Homo sapiens SHBG, Sex hormone-binding globulin

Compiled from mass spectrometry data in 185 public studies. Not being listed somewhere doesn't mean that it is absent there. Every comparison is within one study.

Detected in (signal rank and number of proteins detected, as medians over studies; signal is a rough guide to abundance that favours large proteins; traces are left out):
- amniotic fluid  rank 120 of 1700 (2 studies, 97 to 150)
- blood  rank 110 of 950 (1 study)
- follicular fluid  rank 160 of 590 (2 studies, 130 to 190)
- IVF culture medium  rank 62 of 88 (1 study)
- surgical drain fluid  rank 300 of 1700 (1 study)
- synovial fluid  rank 150 of 400 (2 studies, 150 to 160)
- blood serum  rank 150 of 360 (25 studies, middle half 120 to 190)
- exhaled breath condensate  rank 130 of 270 (1 study)
- drain fluid  rank 310 of 1500 (1 study)
- blood plasma  rank 170 of 380 (44 studies, middle half 140 to 200)
- exhaled breath condensate (Homo sapiens with Mycobacterium tuberculosis)  rank 140 of 240 (1 study)
- aqueous humor  rank 340 of 940 (4 studies, 280 to 560)
- urine  rank 520 of 1900 (2 studies, 51 to 980)
- mural thrombus  rank 510 of 1700 (1 study)
- vitreous humor  rank 300 of 560 (3 studies, 240 to 310)
- carotid artery  rank 640 of 2200 (1 study)
- dermal interstitial fluid  rank 310 of 480 (1 study)
- cerebrospinal fluid  rank 430 of 870 (19 studies, middle half 410 to 510)
- outer annulus fibrosus  rank 610 of 1500 (1 study)
- uterine fluid  rank 790 of 2400 (1 study)
- carotid atherosclerotic plaque  rank 1100 of 4400 (1 study)
- aortic valve  rank 1200 of 3800 (1 study)
- breast  rank 1700 of 7300 (1 study)
- mitral valve  rank 1200 of 3000 (1 study)
- intervertebral disc  rank 790 of 1400 (1 study)
- bronchoalveolar lavage fluid  rank 960 of 1900 (4 studies, 540 to 1900)
- gingival crevicular fluid (Homo sapiens with microbial community)  rank 1100 of 2500 (1 study)
- cardiac microtissues  rank 1200 of 2800 (1 study)
- lymph node  rank 1100 of 2000 (1 study)
- intervertebral disc (Homo sapiens with Mycobacterium tuberculosis)  rank 960 of 1400 (1 study)
- ovary  rank 1300 of 2300 (1 study)
- sonicate fluid  rank 1200 of 1900 (2 studies, 600 to 1700)
- tear fluid  rank 1600 of 3200 (2 studies, 1200 to 2000)
- melanoma  rank 2800 of 7300 (1 study)
- skull  rank 2200 of 3300 (1 study)
- ovarian tumor  rank 4500 of 8900 (1 study)
- synovial membrane  rank 4000 of 7000 (1 study)
- pleura  rank 3600 of 5500 (1 study)
- liver metastasis  rank 4100 of 7000 (1 study)
- thoracic aorta  rank 4200 of 6800 (1 study)
- exocrine pancreas parenchyma  rank 4000 of 5900 (1 study)
- breast tumor  rank 4400 of 6700 (1 study)
- heart left ventricle  rank 4400 of 6800 (2 studies, 3700 to 5200)

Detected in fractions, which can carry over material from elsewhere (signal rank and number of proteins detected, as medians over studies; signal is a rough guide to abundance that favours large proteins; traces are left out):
- amniotic fluid, depleted of abundant proteins (Homo sapiens with Human cytomegalovirus)  rank 65 of 960 (1 study)
- primary NK cells, extracellular vesicles  rank 140 of 1700 (1 study)
- blood serum, depleted of abundant proteins  rank 110 of 580 (11 studies, middle half 100 to 150)
- blood, depleted of abundant proteins  rank 140 of 710 (1 study)
- blood plasma, depleted of abundant proteins  rank 140 of 660 (23 studies, middle half 110 to 170)
- blood plasma, depleted of abundant proteins (Homo sapiens with Salmonella enterica)  rank 100 of 350 (1 study)
- blood plasma, extracellular vesicles  rank 200 of 930 (3 studies, 150 to 320)
- amniotic fluid, extracellular vesicles  rank 400 of 3400 (2 studies, 380 to 410)
- cerebrospinal fluid, bead-enriched fraction  rank 250 of 880 (1 study)
- urine, extracellular vesicles  rank 720 of 2800 (2 studies, 690 to 760)
- PC-3 cells, extracellular vesicles  rank 920 of 3600 (1 study)

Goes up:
- 9 months after Roux-en-Y gastric bypass vs before surgery — non-depleted blood plasma of adults with obesity undergoing Roux-en-Y gastric bypass — 1.7× (n=25)
- 4 months after COVID-19 vs acute phase — serum from human adults depleted of abundant proteins — 1.6× (n=16)
- normotensive pregnancy vs non-pregnant — cerebrospinal fluid of adult women — 13× (n=29)
- preeclamptic pregnancy vs non-pregnant — cerebrospinal fluid of adult women — 10× (n=29)
- subarachnoid hemorrhage vs control — cerebrospinal fluid from human patients — 1.9× (n=4)
- aneurysm tissue without thrombus vs control aorta — infrarenal abdominal aorta tissue from human adults — 2.4× (n=5)
- hypoxia vs normoxia, both at pH 6.4 — human SW1222 colorectal cancer cells — 1.8× (n=3)
- acidic pH 6.4 vs pH 7.4, both in hypoxia — human SW1222 colorectal cancer cells — 2× (n=3)
- CKD stage 5 vs healthy controls — urine of adult people — 7.2× (n=6)
- CKD stage 5 vs CKD stage 1 — urine of adult people — 7.3× (n=9)
- reconditioning with whole blood vs decellularized — tissue-engineered human veins — 3.4× (n=15)

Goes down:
- biliary atresia vs healthy controls — blood plasma of infants — 1.6× (n=9)
- subacute spinal cord injury vs uninjured — blood plasma of adult humans — 1.8× (n=15)
- COVID-19 patients vs healthy controls — high-abundance-protein-depleted serum from adult humans — 1.5× (n=7)
- 3 months postpartum vs third trimester of pregnancy — serum from mothers in a mother-infant cohort — 16× (n=22)
- 260 weeks of antiviral treatment vs baseline — serum of patients with chronic hepatitis B — 1.7× (n=38)
- triple-negative breast tumor vs matched adjacent non-tumor tissue — surgically resected breast tissue from patients with triple-negative breast cancer — 5.2× (n=9)
- iPSC 201B7 vs parental dermal fibroblasts — human induced pluripotent stem cells 201B7 vs human dermal fibroblasts HDF1388 in culture — quantified only in Fibroblasts (n=3)
- palbociclib (7 days) vs DMSO — serum-free culture medium of human MDA-MB-231 breast cancer cells — 1.8× (n=3)
- postoperative leakage vs no leakage, day 3 after surgery — postoperative abdominal drain fluid from patients after pancreatic surgery — 2.3× (n=14)

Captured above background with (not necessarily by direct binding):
- OxPAPC liposome pull-down vs PAPC liposome pull-down, CHAPS eluate — streptavidin-bead pull-downs from pooled human blood plasma — 2.6× (n=3)
- anti-IGF2BP3 pull-down vs control IgG, DMSO vehicle — anti-IGF2BP3 or control IgG immunoprecipitates from human HCT116 cells — quantified only in IGF2BP3 DMSO (n=3)
- anti-IGF2BP3 pull-down vs control IgG, tunicamycin — anti-IGF2BP3 or control IgG immunoprecipitates from human HCT116 cells — quantified only in IGF2BP3 tunicamycin (n=3)

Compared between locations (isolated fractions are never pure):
- EV-rich SEC fraction vs bulk protein SEC fraction — Homo sapiens ascites — 25× lower (n=12)